# 3-ketoacyl-CoA thiolase, mitochondrial (NP_001161110.1), Sus scrofa

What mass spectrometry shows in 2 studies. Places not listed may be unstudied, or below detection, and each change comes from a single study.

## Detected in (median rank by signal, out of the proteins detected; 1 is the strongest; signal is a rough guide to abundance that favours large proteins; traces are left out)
- heart [rank 110 of 1300 (2 studies, 77 to 140)]
- skeletal muscle (upper arm) [rank 360 of 1600 (1 study)]
- skeletal muscle (thigh) [rank 380 of 1700 (1 study)]
- skeletal muscle [rank 430 of 1800 (2 studies, 240 to 620)]
- biceps femoris muscle [rank 400 of 910 (1 study)]
- triceps brachii muscle [rank 430 of 950 (1 study)]

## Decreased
- skeletal muscle of domestic pigs | DMD exon 52 deletion vs wild type, younger than 1 week | 3.1× (n=4)